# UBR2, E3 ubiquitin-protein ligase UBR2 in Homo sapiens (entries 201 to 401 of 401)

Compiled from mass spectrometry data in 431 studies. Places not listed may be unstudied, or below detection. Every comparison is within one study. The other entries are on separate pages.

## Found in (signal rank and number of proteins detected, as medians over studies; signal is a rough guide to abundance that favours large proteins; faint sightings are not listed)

SW620 cells: rank 4000 of 7300 (2 studies, 3900 to 4100)
A549 cells (Homo sapiens with Human adenovirus C serotype 5): rank 3500 of 5600 (1 study)
KBM-7 cells: rank 4100 of 7500 (1 study)
white matter: rank 3900 of 6900 (1 study)
prostate cancer organoids: rank 4000 of 7100 (1 study)
SH-SY5Y cells: rank 4300 of 8600 (8 studies, middle half 3500 to 4600)
iPSC-derived neuronal cells: rank 4100 of 7600 (1 study)
kidney tubulointerstitium: rank 3900 of 6800 (1 study)
skin fibroblasts: rank 3800 of 6500 (2 studies, 2600 to 5000)
SD-1 cells: rank 3600 of 5700 (1 study)
HEL92.1.7 cells: rank 3600 of 5800 (1 study)
glioma stem cells: rank 4400 of 8500 (2 studies, 3900 to 4900)
MD55A3 cells: rank 4200 of 7700 (1 study)
293T cells (Homo sapiens with Severe acute respiratory syndrome coronavirus 2): rank 4200 of 7600 (1 study)
UT-7 cells: rank 3700 of 5900 (1 study)
kidney cortex: rank 3800 of 6200 (1 study)
A549 cells: rank 4100 of 7400 (15 studies, middle half 3600 to 4700)
SK-OV-3 cells: rank 3300 of 4800 (1 study)
NB1 cells: rank 4400 of 8300 (2 studies, 3700 to 5000)
LS1034 cells: rank 4300 of 7900 (1 study)
induced neurons: rank 4200 of 7600 (3 studies, 3700 to 4500)
organotypic epidermis: rank 3900 of 6700 (1 study)
Calu-3 cells: rank 4200 of 7400 (2 studies, 3800 to 4500)
articular chondrocytes: rank 4100 of 7200 (1 study)
RS4;11 cells: rank 3700 of 5800 (1 study)
Huh7 cells (Homo sapiens with Severe acute respiratory syndrome coronavirus 2): rank 4200 of 7600 (1 study)
KG-1a cells: rank 3800 of 6000 (1 study)
cholangiocytes: rank 4300 of 7500 (1 study)
intestinal epithelial cell monolayers: rank 3700 of 5500 (1 study)
pancreatic tumor: rank 4500 of 8200 (2 studies, 4400 to 4600)
colorectal tumor: rank 4500 of 8000 (2 studies, 3300 to 5700)
iPSC-derived macrophages: rank 4800 of 9100 (1 study)
ML-2 cells: rank 3800 of 5800 (1 study)
HUVEC: rank 4600 of 8500 (3 studies, 4100 to 5700)
ME-1 cells: rank 3800 of 5800 (1 study)
prostate cancer cells: rank 4900 of 9600 (1 study)
metastatic pancreatic ductal adenocarcinoma tumor: rank 4200 of 7000 (1 study)
SK-MEL-147 cells: rank 4500 of 8000 (1 study)
hepatic stellate cells: rank 4100 of 6400 (1 study)
THP-1 cells: rank 4000 of 6100 (3 studies, 1600 to 4300)
HMy2.C1R cells: rank 4500 of 7700 (1 study)
retinal pigment epithelium: rank 4300 of 7100 (1 study)
liver spheroids: rank 3900 of 5900 (1 study)
KM12L4a cells: rank 3800 of 5600 (1 study)
SET-2 cells: rank 3900 of 5900 (1 study)
LNCaP cells: rank 4100 of 6400 (2 studies, 2400 to 5800)
PL-21 cells: rank 3900 of 5700 (1 study)
synovial fibroblasts: rank 4000 of 6000 (1 study)
OCI-AML5 cells: rank 3900 of 5900 (1 study)
WM239A cells: rank 4300 of 7200 (1 study)
CD8+ CAR-T cells: rank 4100 of 6400 (1 study)
LNCaP AI cells: rank 4200 of 6700 (1 study)
Merkel cell carcinoma xenograft tumor (Homo sapiens with Mus musculus): rank 5400 of 11000 (1 study)
SK-MEL-2 cells: rank 4200 of 6600 (1 study)
enteroids: rank 4200 of 6300 (1 study)
LPS141 cells: rank 4800 of 8200 (1 study)
ovarian tumor: rank 4700 of 8100 (2 studies, 4000 to 5400)
OV81.2 cells: rank 4500 of 7200 (1 study)
A-498 cells: rank 4500 of 7400 (1 study)
TT cells: rank 4700 of 8100 (1 study)
Mono-Mac-6 cells: rank 4100 of 6000 (1 study)
bone marrow mesenchymal stromal cells: rank 4100 of 5800 (1 study)
Huh7 cells (Homo sapiens with SARS coronavirus): rank 4300 of 6500 (1 study)
iPSC-derived endothelial cells: rank 4400 of 6700 (1 study)
U1 cells (Homo sapiens with Human immunodeficiency virus 1): rank 4300 of 6400 (1 study)
iPSC-derived neurons: rank 4900 of 8200 (2 studies, 4800 to 4900)
BJ-5ta cells: rank 4300 of 6400 (1 study)
H441 cells: rank 4800 of 7700 (2 studies, 4500 to 5000)
AsPC-1 cells: rank 4400 of 6700 (1 study)
intestinal organoid monolayers (Homo sapiens with microbial community): rank 4300 of 6300 (1 study)
MV4-11 cells: rank 4600 of 7000 (4 studies, 3800 to 4800)
U-87 MG cells: rank 4700 of 7400 (1 study)
thoracic aorta: rank 4500 of 6800 (1 study)
1BR3-hTERT cells: rank 4800 of 7400 (1 study)
Flp-In T-REx 293 cells: rank 5100 of 8300 (1 study)
CD34+ hematopoietic stem/progenitor cells: rank 4600 of 7000 (1 study)
QBI-293 cells: rank 4700 of 7000 (1 study)
SaOS-2 cells: rank 4700 of 7000 (1 study)
liver metastasis: rank 4700 of 7000 (1 study)
hESC-derived organoids: rank 4800 of 7200 (1 study)
KM12 cells: rank 4600 of 6700 (1 study)
BLM cells: rank 5000 of 7700 (1 study)
breast tumor: rank 4700 of 6700 (1 study)
iPSC-derived retinal pigment epithelium: rank 5000 of 7600 (1 study)
NCI-H1975 cells: rank 5100 of 7900 (1 study)
endothelial colony forming cells: rank 5200 of 8300 (1 study)
NCI-H660 cells: rank 5600 of 9500 (1 study)
MAST109 cells: rank 5400 of 8700 (1 study)
KCNR cells: rank 5400 of 8700 (1 study)
cardiac endothelial cells: rank 5400 of 8400 (1 study)
liver endothelial cells: rank 5400 of 8400 (1 study)
Mast97 cells: rank 5500 of 8700 (1 study)
blood outgrowth endothelial cells: rank 5400 of 8300 (1 study)
iPSC-derived dopaminergic neurons: rank 5600 of 8800 (1 study)
head and neck squamous cell carcinoma tumor: rank 5800 of 9200 (1 study)
brain endothelial cells: rank 5600 of 8500 (1 study)
cerebral organoids: rank 5300 of 7800 (1 study)
aortic endothelial cells: rank 5600 of 8600 (1 study)
lung endothelial cells: rank 5600 of 8500 (1 study)
kidney endothelial cells: rank 5700 of 8500 (1 study)

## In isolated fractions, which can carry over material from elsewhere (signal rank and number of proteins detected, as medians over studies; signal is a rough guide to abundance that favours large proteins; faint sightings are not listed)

metastatic melanoma tissue, extracellular vesicles: rank 1300 of 6000 (1 study)
LNCaP cells, extracellular vesicles: rank 1000 of 3800 (1 study)
fibroblasts, cytosol (Homo sapiens with Murine respirovirus): rank 1500 of 5900 (1 study)
fibroblasts, cytosol: rank 1600 of 6100 (1 study)

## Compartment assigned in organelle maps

cytosol (UniProt gives nucleus and chromosome): U2OS cells, HEK293 cells, SGBS adipocytes, CFBE41o- cells, A549 cells
cytosol, including cytoskeleton (UniProt gives nucleus and chromosome): HCC827 cells, NCI-H322 cells

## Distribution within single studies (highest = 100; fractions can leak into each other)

HCC1419 cells 100, HCC1143 cells 88, T47D cells 70, SUM149PT cells 69, down to BT-20 cells 49
RKO cells 100, induced pluripotent stem cells 69, HT-29 cells 37
MOLM-13 cells 100, SKM-1 cells 74, MM6 cells 68, KG-1 cells 66, down to SIG-M5 cells 27
P12-ICHIKAWA cells 100, MOLT-3 cells 96, DND-41 cells 81, A3 cells 75, down to MOLT-14 cells 32
SU.86.86 cells 100, KYSE-270 cells 84, TT cells 61, COR-L24 cells 30
CAL-33 cells 100, Jurkat cells 73, HEK293T cells 51, SK-N-AS cells 50
A431 cells 100, MCF7 cells 55, K562 cells 54, Jurkat cells 51, down to NCI-H2030 cells 32
SW1990 cells 100, HPAC cells 79, PANC-1 cells 72, MIA PaCa-2 cells 61, down to AsPC-1 cells 22
K562 cells 100, U2OS cells 92, HepG2 cells 74, RKO cells 50, down to LNCaP cells 11

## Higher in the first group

human CRL-1620 brain cancer cells; Plasmax vs EMEM culture medium: quantified only in Plasmax (n=3)
human HEK293T cells; MG132 vs DMSO in complete medium: 2.2-fold (n=4)
human HEK293T cells; MG132 vs DMSO in cysteine-free medium: 1.6-fold (n=4)
H9 human embryonic stem cells differentiating into induced neurons by NGN2 induction; day 1 vs day 0 of neuronal differentiation: 1.4-fold (n=2)
H9 human embryonic stem cells differentiating into induced neurons by NGN2 induction; day 2 vs day 0 of neuronal differentiation: 1.4-fold (n=2)
human K562 chronic myeloid leukemia cells and their imatinib-resistant derivative ImR; imatinib-resistant ImR vs parental K562, both drug-free: 1.3-fold (n=4)
human THP-1 cells; Semliki Forest virus infection vs mock: 2.3-fold (n=4)
chromatin fraction of human U2OS cells; H2O2 (20 min) vs untreated: 3.2-fold (n=4)
chromatin fraction of human U2OS cells; H2O2 (60 min) vs untreated: 4.7-fold (n=4)

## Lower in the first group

human A375 melanoma cells; CR-1-31-B (10 nM, 36 h) vs DMSO: 1.6-fold (n=4)
human A549 lung adenocarcinoma cells pre-treated with interferon alpha; RTCB knockout vs non-targeting control, both pre-treated with interferon alpha: quantified only in NTC control (n=4)
embryoid bodies differentiated from human hi12 iPSCs vs human hi12 induced pluripotent stem cells; embryoid bodies vs iPSCs: 1.3-fold (n=3)
human GSC456 glioblastoma stem cells; YRDC knockdown vs control knockdown, both in high threonine medium: 1.4-fold (n=4)
human HCT-116 colon cancer cells; CB039 (24 h) vs DMSO: 1.8-fold (n=4)
human HCT116 cells; indisulam (24 h) vs DMSO: 1.8-fold (n=6)
human HEK293 cells; MRPS27 knockout vs wild type: quantified only in wild-type (n=4)
human HEK293 cells; BI03058451 (1 µM, 24 h) vs DMSO: 1.4-fold (n=3)
human HEK293 cells; cycloheximide (100 µg/ml, 24 h) vs DMSO: 1.6-fold (n=3)
human HEK293 cells; CC-885 (1 µM, 24 h) vs DMSO: 1.3-fold (n=3)
human HEK293 wild-type cells; hypoxia (1% O2, 1 week) vs normoxia (21% O2): 2.1-fold (n=3)
human HMC3 microglial cells; narciclasine (24 h) vs DMSO: 1.7-fold (n=3)
human HT-1080 cells; PSTK knockout vs wild type, both treated with BSO: 1.9-fold (n=5)
H9 human embryonic stem cells differentiating into induced neurons by NGN2 induction; day 8 vs day 0 of neuronal differentiation: 1.8-fold (n=2)
H9 human embryonic stem cells differentiating into induced neurons by NGN2 induction; day 10 vs day 0 of neuronal differentiation: 1.9-fold (n=2)
H9 human embryonic stem cells differentiating into induced neurons by NGN2 induction; day 12 vs day 0 of neuronal differentiation: 1.6-fold (n=2)
human KOLF2.1J iPSCs differentiated into neurons in culture; day 3 of neuronal differentiation vs undifferentiated iPSCs: 1.6-fold (n=5)
human KOLF2.1J iPSCs differentiated into neurons in culture; day 7 of neuronal differentiation vs undifferentiated iPSCs: 2.5-fold (n=5)
human KOLF2.1J iPSCs differentiated into neurons in culture; day 10 of neuronal differentiation vs undifferentiated iPSCs: 2.7-fold (n=5)
human KOLF2.1J iPSCs differentiated into neurons in culture; day 14 of neuronal differentiation vs undifferentiated iPSCs: 3-fold (n=5); this study has 2 more such comparisons
human Ff-I01 iPSCs differentiated into hepatocyte-like cells in 2D culture; day 4 of differentiation vs day 0 iPSCs: 1.9-fold (n=2)
human Ff-I01 iPSCs differentiated into hepatocyte-like cells in 2D culture; day 7 of differentiation vs day 0 iPSCs: 1.9-fold (n=3)
human Ff-I01 iPSCs differentiated into hepatocyte-like cells in 2D culture; day 9 of differentiation vs day 0 iPSCs: 1.8-fold (n=3)
human Ff-I01 iPSCs differentiated into hepatocyte-like cells in 2D culture; day 11 of differentiation vs day 0 iPSCs: 2.1-fold (n=3); this study has 3 more such comparisons
human K562 cells; 10-fold excess cysteine vs complete medium (24 h): 1.6-fold (n=4)
human LM3 hepatocellular carcinoma cells; MALAT1 knockdown vs negative control: 1.8-fold (n=3)
human MCF7 breast cancer cells; tamoxifen-resistant (TAMR) vs parental, both serum-starved and unstimulated: 1.7-fold (n=3)
human MCF7 breast cancer cells; long-term estrogen deprivation vs parental regular medium: 1.5-fold (n=3)
human PaTu-8902 pancreatic cancer cells; 500 nM brequinar (7 days) vs DMSO: 1.6-fold (n=3)
human PaTu-8902 pancreatic cancer cells; 5 uM brequinar (7 days) vs DMSO: 1.3-fold (n=3)
human PaTu-8988T pancreatic cancer cells; 5 uM brequinar (24 h) vs DMSO: 1.4-fold (n=3)
laser-microdissected cells from formalin-fixed prostate tissue of a patient with signet ring cell carcinoma; signet ring carcinoma cells vs non-cancerous epithelial cells: 1.8-fold (n=3)
human ReNcell neural stem cells differentiated into neurons; day 8 vs day 0 of neuronal induction, 2D culture: 1.5-fold (n=2)
human ReNcell neural stem cells differentiated into neurons; day 18 vs day 0 of neuronal induction, 2D culture: 1.7-fold (n=2)
human RPE1 cells arrested in G1 with palbociclib; palbociclib 6 days vs 2 days: 1.6-fold (n=3)
human RPE1 cells arrested in G1 with palbociclib; palbociclib alone (enlarged) vs palbociclib plus Torin1 for 6 days: 1.6-fold (n=3)
human RPE1 cells arrested in G1 with palbociclib; enlarged cells vs contact-inhibited cells, both in palbociclib for 6 days: 1.6-fold (n=3)
human SH-SY5Y neuroblastoma cells; differentiated vs undifferentiated, wild type: 1.9-fold (n=3)
human U251 glioblastoma cells under continuous temozolomide treatment; temozolomide for 3 days vs untreated: 1.6-fold (n=5)
human U251 glioblastoma cells under continuous temozolomide treatment; temozolomide for 6 days vs untreated: 1.9-fold (n=5)

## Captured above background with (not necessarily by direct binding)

anti-FLAG pull-downs from human 293FT cells; FLAG-SPSB1 pull-down vs empty vector pull-down: quantified only in SPSB1 bait (n=4)
co-immunoprecipitates from transfected human cells; IL-12alpha co-IP vs empty vector, both UV-irradiated: 31-fold (n=3)
co-immunoprecipitates from transfected human cells; IL-23alpha co-IP vs empty vector, both UV-irradiated: 52-fold (n=3)
streptavidin pull-downs from human HCT116 cells; RPN11-tag pull-down vs untagged wild-type control, both crosslinked: quantified only in RPN11 bait (n=2)
affinity enrichments from human HEK293 cell extracts; NEDD8 bait vs empty beads: 5-fold (n=3)
affinity enrichments from human HEK293 cell extracts; ubiquitin bait vs empty beads: 4900-fold (n=3)
affinity enrichments from human HEK293 cell extracts; pS65-ubiquitin bait vs empty beads: 4600-fold (n=3)
affinity enrichments from human HEK293 cell extracts; non-hydrolyzable pS65-ubiquitin bait vs empty beads: 4600-fold (n=3)
anti-GFP pull-downs from whole cell lysates of human HEK293 cells; STIM1-GFP pull-down vs GFP alone: quantified only in WCL STIM1-GFP (n=3)
StrepTactin pull-downs from doxycycline-induced human HEK 293 cells overexpressing a Strep-HA-tagged bait; SLC4A2 pull-down vs GFP alone: quantified only in SLC4A2 (n=2)
anti-Flag pull-downs from human HEK293 cells; Flag-ZUP1 CA mutant pull-down vs empty vector pull-down: quantified only in ZUP1 CA (n=4)
Strep-Tactin pull-downs from human HEK293T cell lysate; ubiquitin pull-down vs empty beads: 86000-fold (n=3)
anti-FLAG pull-downs from human HEK293T cells; 3xFLAG-RRP1B pull-down vs empty FLAG vector, with non-targeting siRNA: quantified only in RRP1B siCTRL (n=3)
Strep-Tactin pull-downs from human HEK293T whole cell extract; Strep-tagged ubiquitin pull-down vs empty beads: 58-fold (n=3)
anti-GFP pull-downs from human HEK293T cells transiently expressing GFP-fusion proteins; GFP-TRIB3 N-terminal deletion pull-down vs GFP alone: quantified only in TRIB3 dN (n=3)
anti-GFP pull-downs from human HEK293T cells transiently expressing GFP-fusion proteins; GFP-TRIB3 C-terminal deletion pull-down vs GFP alone: quantified only in TRIB3 dC (n=3)
anti-GFP pull-downs from human HEK293T cells transiently expressing GFP-fusion proteins; GFP-TRIB2 pull-down vs GFP alone: quantified only in TRIB2 (n=3)
anti-FLAG pull-downs from human HEK293T cells; Flag-YTHDC1 pull-down vs empty vector pull-down: quantified only in YTHDC1 WT (n=3)
anti-HA pull-downs from human HepG2-NTCP cells transfected with empty vector or HA-tagged hepatitis B virus core protein; HBc-HA pull-down vs empty vector control pull-down: quantified only in HBc-HA (n=3)
RNA-binding protein pull-downs from human Jurkat T cells co-incubated with EVs from RBE cells; EV RNA-tagged pull-down vs control, 3 h co-incubation: 11-fold (n=3)
RNA-binding protein pull-downs from human Jurkat T cells co-incubated with EVs from RBE cells; EV RNA-tagged pull-down vs control, 5 h co-incubation: 8.2-fold (n=3)
streptavidin pull-downs with biotinylated monobodies from human K562 cell lysate; AS25 monobody pull-down vs HA4 Y87A control monobody pull-down: 9.5-fold (n=3)
anti-ERalpha chromatin immunoprecipitates from human MCF-7 cells vs anti-IgG chromatin immunoprecipitates from human MCF-7 cells; ERalpha ChIP vs IgG control: quantified only in ERalpha ChIP (n=3)
affinity enrichments from human SH-SY5Y cell extracts; ubiquitin bait vs empty beads: 930-fold (n=3)
affinity enrichments from human SH-SY5Y cell extracts; pS65-ubiquitin bait vs empty beads: 210-fold (n=3)
affinity enrichments from human SH-SY5Y cell extracts; non-hydrolyzable pS65-ubiquitin bait vs empty beads: 350-fold (n=3)

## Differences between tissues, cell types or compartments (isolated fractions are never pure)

Homo sapiens CD4+ T cells; nucleus vs cytosol, resting cells: 3.1-fold lower (n=3)
Homo sapiens CD4+ T cells; membrane/organelle fraction vs cytosol, resting cells: 2.2-fold lower (n=3)
Homo sapiens; HT-29 cells vs iPSCs: 1.8-fold lower (n=3)
extracellular vesicles from conditioned medium of human Jurkat cells; 100,000 g pellet vs 10,000 g pellet: 1.7-fold higher (n=3)
Homo sapiens; RKO cells vs iPSCs: 1.4-fold higher (n=3)

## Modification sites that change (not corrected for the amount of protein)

K1187 ubiquitylation (GlyGly on lysine) (Q8IWV8): left atrial appendage tissue of patients undergoing cardiac valve surgery; atrial fibrillation vs sinus rhythm: 1.5-fold higher (n=3)
K1187 ubiquitination (GlyGly on lysine) (Q8IWV8): human TMD8 B-cell lymphoma cells; CSK inhibitor (5 min) vs DMSO: 2.1-fold higher (n=2)
S1050 phosphorylation (Q8IWV8): human cardiac myocytes (HCM) in culture; 10% serum (10 min) vs untreated: 1.8-fold lower (n=4)
S734 phosphorylation (Q8IWV8): human HCT116 cells; Salmonella infection (30 min) vs uninfected: 5.6-fold higher (n=3)
S734 phosphorylation (Q8IWV8): human HCT116 cells; Salmonella infection (2 h) vs uninfected: 1.6-fold higher (n=3)
S734 phosphorylation (Q8IWV8): human HCT116 cells; Salmonella infection for 2 h vs 30 min: 3.5-fold lower (n=3)